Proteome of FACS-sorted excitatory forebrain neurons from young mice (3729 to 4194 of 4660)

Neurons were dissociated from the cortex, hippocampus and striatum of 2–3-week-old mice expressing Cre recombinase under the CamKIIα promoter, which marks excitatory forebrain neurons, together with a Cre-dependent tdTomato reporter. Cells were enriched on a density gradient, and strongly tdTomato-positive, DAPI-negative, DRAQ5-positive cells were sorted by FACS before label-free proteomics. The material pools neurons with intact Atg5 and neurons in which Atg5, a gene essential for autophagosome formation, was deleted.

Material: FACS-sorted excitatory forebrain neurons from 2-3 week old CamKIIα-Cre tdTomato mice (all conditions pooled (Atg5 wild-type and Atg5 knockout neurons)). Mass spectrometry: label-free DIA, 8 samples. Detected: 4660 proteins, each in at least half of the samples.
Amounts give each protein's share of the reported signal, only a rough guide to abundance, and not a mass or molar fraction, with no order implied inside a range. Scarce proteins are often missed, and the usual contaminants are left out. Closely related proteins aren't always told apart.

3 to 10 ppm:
Aars2
Ablim1
Acox3
Acyp1
Acyp2
Adam22
Adpgk
Ago3
Ahsa2
Aida
Akr1b7
Akt2
Aktip
Alad
Aldh1l2
Angel2
Ankrd28
Ankrd63
Ano8
Apeh
Aplf
Appl2
Arhgap5
Arhgdib
Arid4b
Arl6ip4
Arl6ip6
Ascc2
Asl
Asph
Aspscr1
Atg9a
Atp6v0a2
Atpaf1
Aup1
B3galnt1
Bag4
Baz2a
Bcas2
Bcl2l1
Becn1
Bet1l
Bltp3b
Blzf1
Brap
Brcc3
Brinp1
Caap1
Cacna1c
Cadm4
Camsap1
Cant1
Carmil2
Cars2
Cbl
Cbr4
Cbs
Cc2d1a
Ccdc12
Ccdc167
Ccdc51
Ccdc91
Ccdc92
Cdc27
Cdk19
Cebpz
Cep131
Cep97
Cfap36
Clgn
Clic1
Clns1a
Cnpy4
Cntrob
Cog8
Cops8
Coq8a
Cpne3
Cpt2
Crtc1
Cryab
Crybb1
Ctbs
Ctnnd2
Cuedc2
Cwc25
Cybc1
Cygb
Cyp20a1
Cyp4x1
Cyth1
Cyth3
Dab1
Dars2
Ddhd1
Ddx27
Ddx51
Decr2
Dennd5b
Dgat1
Dgcr8
Dipk2a
Dlgap1
Dner
Dock9
Dop1a
Drosha
Dtymk
Dusp14
Dyrk1a
Edem3
Edrf1
Egln1
Eif4enif1
Elp4
Emg1
Emsy
Engase
Enox1
Enpp4
Entpd5
Ephx2
Eps15
Erap1
Ermn
Ero1b
Esyt2
Ethe1
Evl
Exoc6
Exosc4
Fads2
Fam118a
Fam118b
Fam32a
Fam76b
Fbxo11
Fbxo41
Ferry3
Fkrp
Flcn
Fnbp1l
Fnta
Fosb
Frmd4a
Fut11
Gale
Galns
Galnt18
Gatb
Gcat
Gclm
Gdpgp1
Gjc2
Gle1
Gmeb1
Golph3l
Gpatch8
Gpcpd1
Gpld1
Gramd1a
Gramd4
Gria4
Grk6
Grwd1
Gucy1a1
Gyg1
Hdhd3
Heatr3
Hecw1
Helz
Hepacam
Hhatl
Hira
Hltf
Hmbox1
Hmga2
Hsd11b1
Hsd17b7
Hsdl2
Hspbp1
Igf2bp2
Igsf8
Ilk
Ing2
Inppl1
Ints14
Ints9
Ipo11
Iqsec2
Iqsec3
Irf2bp1
Irgq
Iscu
Isyna1
Itgav
Itgb1
Jagn1
Jph1
Kat2a
Kat5
Kcmf1
Kcnj3
Kctd4
Kdelr1
Kdm4b
Kdm5c
Klhl3
Krit1
Ksr1
Ksr2
Lamb1
Lias
Lmf2
Lmtk2
Lrrc57
Lsm3
Lzic
Magi1
Magt1
Man1a1
Man2a1
Map4k3
Map4k4
Map7
Mcm5
Mcm6
Mcmbp
Med12l
Med20
Med22
Mettl1
Mfn1
Miga2
Mipep
Mlh1
Mlycd
Moap1
Mospd2
Mpp1
Mrgbp
Mrpl40
Mrpl47
Mrps27
Mrps5
Mrrf
Msl1
Msra
Mtnd4
Mtnd5
Mtx2
Mvk
Mycbp2
Myo1b
Myo6
Nav1
Ndn
Ndufb6
Nebl
Nelfa
Nelfe
Ngly1
Nit1
Nkap
Nrcam
Nsg1
Nt5c
Nt5c1a
Nt5c3a
Nt5c3b
Nwd2
Odf2
Ogfr
Osbpl6
Ostc
Pacs2
Pak3/Pak2
Papolg
Pcbp4
Pcmtd2
Pdcd5
Pde4d
Pdia5
Pdlim5
Peg3
Pex14
Pex5
Pfkfb2
Pgap4
Pgs1
Phf10
Pik3cb
Pip4p1
Pkp1
Plekhh1
Plin3
Pls1
Pls3
Pnck
Polr3c
Polr3d
Polr3e
Ppp1r12b
Ppp1r12c
Ppp1r37
Ppp2r1b
Ppp6r1
Prdm8
Prkci
Prkcz
Prodh
Prpsap1
Psmg1
Psph
Ptbp1
Ptgs1
Ptrh2
Pus1
Q3UE31, Uncharacterized protein KIAA0930 homolog
Q8R3Y5, Uncharacterized protein C19orf47 homolog
Q9CYI0, Protein Njmu-R1
Q9D9H8, Mitochondrial protein C2orf69 homolog
Rab28
Rap2a
Rars2
Rasa2
Rbm19
Rcl1
Rela
Rfc4
Rgs6
Rims1
Ripor1
Rnaseh2b
Rnft2
RO60
Rpl37a
Rpp38
Rps29
Rps6ka3
Rrp1b
Rsbn1
Sacs
Sall2
Sanbr
Sars2
Scly
Scn1b
Sdf2
Sdr39u1
Sec22a
Selenoo
Selenos
Selenot
Serpinh1
Sgsm3
Sh3kbp1
Shisa7
Slc25a10
Slc25a20
Slc35e1
Slc38a10
Slc38a7
Slc9a8
Smc2
Smc6
Smg1
Smg8
Smg9
Smpd2
Snph
Snrk
Snrnp27
Snx30
Sorbs1
Sos1
Spast
Specc1
Speg
Spg11
Sri
Stat3
Strip2
Stx18
Stxbp3
Sult4a1
Suox
Supt20h
Syf2
Syt5
Sytl2
Szt2
Taf6
Tamm41
Tanc2
Tbc1d10a
Tbc1d13
Tbc1d23
Tbce
Tbcel
Tbp
Tbrg4
Tceal3
Tdrd3
Tdrkh
Tent4b
Tfcp2
Tgfbrap1
Thap11
Timm29
Timmdc1
Tlcd4
Tlk2
Tma16
Tmem168
Tmf1
Tmod1
Tomm22
Top3b
Tor1a
Tpd52
Trappc13
Trappc4
Trim66
Trmt2a
Tsc2
Tspyl1
Ttl
Ttyh1
Txndc9
Ube2h
Ubl4a
Ubr3
Uqcc1
Urb1
Usp24
Usp29
Usp34
Usp8
Utp14a
Utp6
Vac14
Virma
Vps33b
Vps35l
Vps8
Vrk3
Wbp2
Wdfy3
Wdr3
Wdr4
Wdr83
Xrcc4
Yipf5
Zcchc8
Zer1
Zfpm2
Znf219
Znf24
Znf462
Znf598
Znf609
Znf687
Zpr1
Zrsr2-ps1
Zwint